== Rhodotorula toruloides RHTO_07236 (Phenazine biosynthesis PhzC/PhzF family protein) [M7WSF3] ==

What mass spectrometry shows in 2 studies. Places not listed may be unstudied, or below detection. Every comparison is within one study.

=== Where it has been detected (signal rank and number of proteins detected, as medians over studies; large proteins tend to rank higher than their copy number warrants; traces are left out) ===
* cultured cells  no. 190 of 3000 (2 studies, 190 to 200)

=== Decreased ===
* Rhodotorula toruloides cells grown on xylose in batch bioreactors | 120 h stationary phase vs 48 h exponential phase | 5.6-fold (n=3)
* Rhodotorula toruloides cells grown on xylose in batch bioreactors | 168 h late stationary phase vs 48 h exponential phase | 8.7-fold (n=3)